# Sputum proteome of primary ciliary dyskinesia compared with cystic fibrosis on elexacaftor/tezacaftor/ivacaftor in humans

Expectorated sputum from adolescents and adults with primary ciliary dyskinesia was compared with sputum from people with cystic fibrosis after three months of elexacaftor/tezacaftor/ivacaftor. This triple CFTR modulator combination partly restores function of the defective CFTR chloride channel. Primary ciliary dyskinesia is caused by defects of motile cilia that impair mucociliary clearance and is not corrected by these drugs.

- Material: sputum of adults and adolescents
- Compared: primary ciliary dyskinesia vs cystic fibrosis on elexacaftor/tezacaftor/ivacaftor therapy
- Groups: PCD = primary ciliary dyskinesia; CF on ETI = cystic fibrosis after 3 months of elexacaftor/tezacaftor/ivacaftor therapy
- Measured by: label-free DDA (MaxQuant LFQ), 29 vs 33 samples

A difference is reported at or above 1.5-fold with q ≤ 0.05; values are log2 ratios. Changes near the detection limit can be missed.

Of 1459 proteins tested, 33 were higher and 5 lower in “PCD” than in “CF on ETI”.

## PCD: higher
- SCGB1A1 – Uteroglobin | +2.7, 24/28 agree
- SFTPB – Pulmonary surfactant-associated protein B | +2.5, 25/28 agree
- LEG1 – Protein LEG1 homolog | +2.1, 26/29 agree
- RNASE1 – Ribonuclease pancreatic | +2.0, 23/26 agree
- SERPINF1 – Pigment epithelium-derived factor | +1.7, 25/29 agree
- LYZ – Lysozyme C | +1.7, 26/29 agree
- HTRA1 – Serine protease HTRA1 | +1.6, 23/25 agree
- FBP1 – Fructose-1,6-bisphosphatase 1 | +1.6, 23/29 agree
- PLTP – Phospholipid transfer protein | +1.5, 24/29 agree
- BPIFB1 – BPI fold-containing family B member 1 | +1.5, 24/29 agree
- IGLV3-25 – Immunoglobulin lambda variable 3-25 | +1.4, 27/29 agree
- FCGBP – IgGFc-binding protein | +1.3, 26/29 agree
- MUC4 – Mucin-4 | +1.3, 26/29 agree
- HLA-DRA – HLA class II histocompatibility antigen, DR alpha chain | +1.3, 28/29 agree
- CFB – Complement factor B | +1.2, 24/29 agree
- SLPI – Antileukoproteinase | +1.2, 24/29 agree
- DMBT1 – Scavenger receptor cysteine-rich domain-containing protein DMBT1 | +1.2, 26/29 agree
- QSOX1 – Sulfhydryl oxidase 1 | +1.1, 25/29 agree
- LTF – Lactotransferrin | +1.0, 27/29 agree
- CTSD – Cathepsin D | +0.9, 25/29 agree
- IGLV3-19 – Immunoglobulin lambda variable 3-19 | +0.9, 27/29 agree
- PROS1 – Vitamin K-dependent protein S | +0.9, 15/18 agree
- C4B – Complement C4-B | +0.9, 24/29 agree
- IGHA1 – Immunoglobulin heavy constant alpha 1 | +0.8, 25/29 agree
- SERPINA3 – Alpha-1-antichymotrypsin | +0.8, 26/29 agree
- RPL15 – Large ribosomal subunit protein eL15 | +0.8, 17/18 agree
- LRG1 – Leucine-rich alpha-2-glycoprotein | +0.8, 23/29 agree
- TCN1 – Transcobalamin-1 | +0.8, 22/29 agree
- LGALS3 – Galectin-3 | +0.8, 24/29 agree
- GC – Vitamin D-binding protein | +0.8, 25/29 agree
- IGLC2/IGLC3 – Immunoglobulin lambda constant 2 | +0.7, 24/29 agree
- ASAH1 – Acid ceramidase | +0.7, 27/29 agree
- C3 – Complement C3 | +0.7, 24/29 agree

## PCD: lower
- VNN1 – Pantetheinase | -1.3, 20/23 agree
- A2M – Alpha-2-macroglobulin | -1.1, 24/29 agree
- EVI2B – Protein EVI2B | -1.0, 21/22 agree
- MYH14 – Myosin-14 | -0.7, 22/29 agree
- CKAP4 – Cytoskeleton-associated protein 4 | -0.6, 22/29 agree

Many proteins higher in primary ciliary dyskinesia are airway secretory and antimicrobial products. These include uteroglobin, surfactant protein B, lysozyme, lactotransferrin, SLPI, BPIFB1, DMBT1 and mucin-4. Fewer proteins are lower, among them pantetheinase (VNN1) and alpha-2-macroglobulin. The fold differences are modest, and the groups are separate cohorts that may also differ in age and background treatment.